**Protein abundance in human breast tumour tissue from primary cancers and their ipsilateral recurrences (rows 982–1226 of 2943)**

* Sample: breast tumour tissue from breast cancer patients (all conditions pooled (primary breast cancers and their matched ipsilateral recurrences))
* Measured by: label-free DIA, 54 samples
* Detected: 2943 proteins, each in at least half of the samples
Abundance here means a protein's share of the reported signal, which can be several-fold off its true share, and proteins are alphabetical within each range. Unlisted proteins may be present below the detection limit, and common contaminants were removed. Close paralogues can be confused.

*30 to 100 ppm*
* ABCF1 – ATP-binding cassette sub-family F member 1
* ABHD11 – sn-1-specific diacylglycerol lipase ABHD11
* ACADS – Short-chain specific acyl-CoA dehydrogenase, mitochondrial
* ACADSB – Short/branched chain specific acyl-CoA dehydrogenase, mitochondrial
* ACBD3 – Golgi resident protein GCP60
* ACTL6A – Actin-like protein 6A
* ADH1C – Alcohol dehydrogenase 1C
* ADK – Adenosine kinase
* AGRN – Agrin
* AIMP1 – Aminoacyl tRNA synthase complex-interacting multifunctional protein 1
* AK4 – Adenylate kinase 4, mitochondrial
* ALDH16A1 – Aldehyde dehydrogenase family 16 member A1
* ANKFY1 – Rabankyrin-5
* APOA2 – Apolipoprotein A-II
* APOC1 – Apolipoprotein C-I
* ARFGAP2 – ADP-ribosylation factor GTPase-activating protein 2
* ARFIP1 – Arfaptin-1
* ARL3 – ADP-ribosylation factor-like protein 3
* ARMT1 – Damage-control phosphatase ARMT1
* ASCC2 – Activating signal cointegrator 1 complex subunit 2
* ATP2A2 – Sarcoplasmic/endoplasmic reticulum calcium ATPase 2
* ATP5F1D – ATP synthase F(1) complex subunit delta, mitochondrial
* ATP6V0D1 – V-type proton ATPase subunit d 1
* BAX – Apoptosis regulator BAX
* BCAM – Basal cell adhesion molecule
* BDH2 – Dehydrogenase/reductase SDR family member 6
* BPNT1 – 3'(2'),5'-bisphosphate nucleotidase 1
* BSG – Basigin
* C2 – Complement C2
* C4B – Complement C4-B
* C4BPA – C4b-binding protein alpha chain
* C5 – Complement C5
* C8B – Complement component C8 beta chain
* CAPRIN1 – Caprin-1
* CAPS – Calcyphosin
* CARS1 – Cysteine--tRNA ligase, cytoplasmic
* CAST – Calpastatin
* CC2D1A – Coiled-coil and C2 domain-containing protein 1A
* CD14 – Monocyte differentiation antigen CD14
* CD2AP – CD2-associated protein
* CD9 – CD9 antigen
* CDV3 – Protein CDV3 homolog
* CFD – Complement factor D
* CIRBP – Cold-inducible RNA-binding protein
* CISD2 – CDGSH iron-sulfur domain-containing protein 2
* CKB – Creatine kinase B-type
* CKMT1A – Creatine kinase U-type, mitochondrial
* CLEC3B – Tetranectin
* CLIC4 – Chloride intracellular channel protein 4
* CNPY2 – Protein canopy homolog 2
* COL15A1 – Collagen alpha-1(XV) chain
* COL4A4 – Collagen alpha-4(IV) chain
* COL5A1 – Collagen alpha-1(V) chain
* COPG2 – Coatomer subunit gamma-2
* COTL1 – Coactosin-like protein
* COX5A – Cytochrome c oxidase subunit 5A, mitochondrial
* CPSF1 – Cleavage and polyadenylation specificity factor subunit 1
* CRKL – Crk-like protein
* CSK – Tyrosine-protein kinase CSK
* CTSB – Cathepsin B
* CYB5A – Cytochrome b5
* DDX39B – Spliceosome RNA helicase DDX39B
* DKC1 – H/ACA ribonucleoprotein complex subunit DKC1
* DLAT – Dihydrolipoyllysine-residue acetyltransferase component of pyruvate dehydrogenase complex, mitochondrial
* DNAJB11 – DnaJ homolog subfamily B member 11
* DOCK1 – Dedicator of cytokinesis protein 1
* ECHDC1 – Ethylmalonyl-CoA decarboxylase
* ECM1 – Extracellular matrix protein 1
* ECPAS – Proteasome adapter and scaffold protein ECM29
* EEA1 – Early endosome antigen 1
* EFHD2 – EF-hand domain-containing protein D2
* EFL1 – Elongation factor-like GTPase 1
* EIF2AK2 – Interferon-induced, double-stranded RNA-activated protein kinase
* EIF4B – Eukaryotic translation initiation factor 4B
* EIF5A – Eukaryotic translation initiation factor 5A-1
* EML2 – Echinoderm microtubule-associated protein-like 2
* EPB41L2 – Band 4.1-like protein 2
* EPS8L2 – Epidermal growth factor receptor kinase substrate 8-like protein 2
* ERAP1 – Endoplasmic reticulum aminopeptidase 1
* ERGIC1 – Endoplasmic reticulum-Golgi intermediate compartment protein 1
* ETHE1 – Persulfide dioxygenase ETHE1, mitochondrial
* EXOC4 – Exocyst complex component 4
* FDPS – Farnesyl pyrophosphate synthase
* FERMT2 – Fermitin family homolog 2
* FERMT3 – Fermitin family homolog 3
* FKBP9 – Peptidyl-prolyl cis-trans isomerase FKBP9
* GALM – Galactose mutarotase
* GFM1 – Elongation factor G, mitochondrial
* GLB1 – Beta-galactosidase
* GMFB – Glia maturation factor beta
* GMPPA – Mannose-1-phosphate guanylyltransferase regulatory subunit alpha
* GMPS – GMP synthase [glutamine-hydrolyzing]
* GNPDA1 – Glucosamine-6-phosphate deaminase 1
* GORASP2 – Golgi reassembly-stacking protein 2
* GRB2 – Growth factor receptor-bound protein 2
* GSTM3 – Glutathione S-transferase Mu 3
* HARS1 – Histidine--tRNA ligase, cytoplasmic
* HNRNPAB – Heterogeneous nuclear ribonucleoprotein A/B
* HSD17B12 – Very-long-chain 3-oxoacyl-CoA reductase
* IGFALS – Insulin-like growth factor-binding protein complex acid labile subunit
* IMPDH1 – Inosine-5'-monophosphate dehydrogenase 1
* ISOC1 – Isochorismatase domain-containing protein 1
* ITGAV – Integrin alpha-V
* IVD – Isovaleryl-CoA dehydrogenase, mitochondrial
* LAMA4 – Laminin subunit alpha-4
* LAMTOR1 – Ragulator complex protein LAMTOR1
* LIPE – Hormone-sensitive lipase
* LRBA – Lipopolysaccharide-responsive and beige-like anchor protein
* LYPLA1 – Acyl-protein thioesterase 1
* LYZ – Lysozyme C
* MACROH2A2 – Core histone macro-H2A.2
* MAEA – E3 ubiquitin-protein transferase MAEA
* MAGED2 – Melanoma-associated antigen D2
* MAP1S – Microtubule-associated protein 1S
* MAPK3 – Mitogen-activated protein kinase 3
* MAPRE1 – Microtubule-associated protein RP/EB family member 1
* MCAM – Cell surface glycoprotein MUC18
* MCM7 – DNA replication licensing factor MCM7
* MFGE8 – Lactadherin
* MGP – Matrix Gla protein
* MICOS13 – MICOS complex subunit MIC13
* MNDA – Myeloid cell nuclear differentiation antigen
* MPST – 3-mercaptopyruvate sulfurtransferase
* MRPL12 – Large ribosomal subunit protein bL12m
* MTA2 – Metastasis-associated protein MTA2
* MTDH – Protein LYRIC
* MUC1 – Mucin-1
* MYDGF – Myeloid-derived growth factor
* MYO1B – Unconventional myosin-Ib
* MYO6 – Unconventional myosin-VI
* MZB1 – Marginal zone B- and B1-cell-specific protein
* NAGA – Alpha-N-acetylgalactosaminidase
* NCSTN – Nicastrin
* NDRG1 – Protein NDRG1
* NDUFA2 – NADH dehydrogenase [ubiquinone] 1 alpha subcomplex subunit 2
* NDUFA4 – Cytochrome c oxidase subunit NDUFA4
* NDUFB10 – NADH dehydrogenase [ubiquinone] 1 beta subcomplex subunit 10
* NDUFS8 – NADH dehydrogenase [ubiquinone] iron-sulfur protein 8, mitochondrial
* NHERF1 – Na(+)/H(+) exchange regulatory cofactor NHE-RF1
* NIBAN1 – Protein Niban 1
* NIPSNAP3A – Protein NipSnap homolog 3A
* NIT1 – Deaminated glutathione amidase
* NMT1 – Glycylpeptide N-tetradecanoyltransferase 1
* NNT – NAD(P) transhydrogenase, mitochondrial
* NUP153 – Nuclear pore complex protein Nup153
* OAS3 – 2'-5'-oligoadenylate synthase 3
* OLFML1 – Olfactomedin-like protein 1
* OPA1 – Dynamin-like GTPase OPA1, mitochondrial
* OXSR1 – Serine/threonine-protein kinase OSR1
* P4HA1 – Prolyl 4-hydroxylase subunit alpha-1
* PAFAH1B1 – Platelet-activating factor acetylhydrolase IB subunit beta
* PAK2 – Serine/threonine-protein kinase PAK 2
* PAXX – Protein PAXX
* PC – Pyruvate carboxylase, mitochondrial
* PCBD1 – Pterin-4-alpha-carbinolamine dehydratase
* PCBP1 – Poly(rC)-binding protein 1
* PCBP2 – Poly(rC)-binding protein 2
* PCMTD2 – Protein-L-isoaspartate O-methyltransferase domain-containing protein 2
* PDAP1 – 28 kDa heat- and acid-stable phosphoprotein
* PDLIM7 – PDZ and LIM domain protein 7
* PFN2 – Profilin-2
* PGK2 – Phosphoglycerate kinase 2
* PGM3 – Phosphoacetylglucosamine mutase
* PLD3 – 5'-3' exonuclease PLD3
* PMVK – Phosphomevalonate kinase
* PON1 – Serum paraoxonase/arylesterase 1
* PPCS – Phosphopantothenate--cysteine ligase
* PPM1F – Protein phosphatase 1F
* PPME1 – Protein phosphatase methylesterase 1
* PPP1CA – Serine/threonine-protein phosphatase PP1-alpha catalytic subunit
* PPP1CB – Serine/threonine-protein phosphatase PP1-beta catalytic subunit
* PPT1 – Palmitoyl-protein thioesterase 1
* PRKAR1A – cAMP-dependent protein kinase type I-alpha regulatory subunit
* PRRC1 – Protein PRRC1
* PSMB5 – Proteasome subunit beta type-5
* PSMB8 – Proteasome subunit beta type-8
* PSMC4 – 26S proteasome regulatory subunit 6B
* PSMD13 – 26S proteasome non-ATPase regulatory subunit 13
* PSMD6 – 26S proteasome non-ATPase regulatory subunit 6
* PTPN1 – Tyrosine-protein phosphatase non-receptor type 1
* PTPN23 – Tyrosine-protein phosphatase non-receptor type 23
* PTPN4 – Tyrosine-protein phosphatase non-receptor type 4
* PTPN6 – Tyrosine-protein phosphatase non-receptor type 6
* PTPRC – Receptor-type tyrosine-protein phosphatase C
* QDPR – Dihydropteridine reductase
* QSOX1 – Sulfhydryl oxidase 1
* QTRT1 – Queuine tRNA-ribosyltransferase catalytic subunit 1
* RAB21 – Ras-related protein Rab-21
* RAC1 – Ras-related C3 botulinum toxin substrate 1
* RAC2 – Ras-related C3 botulinum toxin substrate 2
* RAD23B – UV excision repair protein RAD23 homolog B
* RANGAP1 – Ran GTPase-activating protein 1
* RBMX – RNA-binding motif protein, X chromosome
* RECQL – ATP-dependent DNA helicase Q1
* RELA – Transcription factor p65
* RPL18 – Large ribosomal subunit protein eL18
* RPL35A – Large ribosomal subunit protein eL33
* RPLP0 – Large ribosomal subunit protein uL10
* RPS11 – Small ribosomal subunit protein uS17
* RPS12 – Small ribosomal subunit protein eS12
* RPS28 – Small ribosomal subunit protein eS28
* RSL1D1 – Ribosomal L1 domain-containing protein 1
* S100A13 – Protein S100-A13
* S100A8 – Protein S100-A8
* SAMM50 – Sorting and assembly machinery component 50 homolog
* SAR1B – Small COPII coat GTPase SAR1B
* SCAMP3 – Secretory carrier-associated membrane protein 3
* SEC16A – Protein transport protein Sec16A
* SERPINF2 – Alpha-2-antiplasmin
* SF1 – Splicing factor 1
* SFXN1 – Sideroflexin-1
* SH3GLB1 – Endophilin-B1
* SLC25A12 – Electrogenic aspartate/glutamate antiporter SLC25A12, mitochondrial
* SLC25A4 – ADP/ATP translocase 1
* SNX12 – Sorting nexin-12
* SORBS1 – Sorbin and SH3 domain-containing protein 1
* SPARC – SPARC
* SRP68 – Signal recognition particle subunit SRP68
* SRSF3 – Serine/arginine-rich splicing factor 3
* SSR4 – Translocon-associated protein subunit delta
* STARD10 – START domain-containing protein 10
* STT3A – Dolichyl-diphosphooligosaccharide--protein glycosyltransferase subunit STT3A
* STT3B – Dolichyl-diphosphooligosaccharide--protein glycosyltransferase subunit STT3B
* STX7 – Syntaxin-7
* STXBP2 – Syntaxin-binding protein 2
* TAP1 – Antigen peptide transporter 1
* TFG – Protein TFG
* TFRC – Transferrin receptor protein 1
* TLN2 – Talin-2
* TMED9 – Transmembrane emp24 domain-containing protein 9
* TMEM205 – Transmembrane protein 205
* TMSB4X – Thymosin beta-4
* TMX1 – Thioredoxin-related transmembrane protein 1
* TOMM70 – Mitochondrial import receptor subunit TOM70
* TPM1 – Tropomyosin alpha-1 chain
* TUBB4A – Tubulin beta-4A chain
* UBA2 – SUMO-activating enzyme subunit 2
* UBA3 – NEDD8-activating enzyme E1 catalytic subunit
* UBAP2L – Ubiquitin-associated protein 2-like
* UCHL3 – Ubiquitin carboxyl-terminal hydrolase isozyme L3
* UNC45A – Protein unc-45 homolog A
* VWA1 – von Willebrand factor A domain-containing protein 1
* VWA5A – von Willebrand factor A domain-containing protein 5A
* XRN2 – 5'-3' exoribonuclease 2
* ZC3HAV1 – Zinc finger CCCH-type antiviral protein 1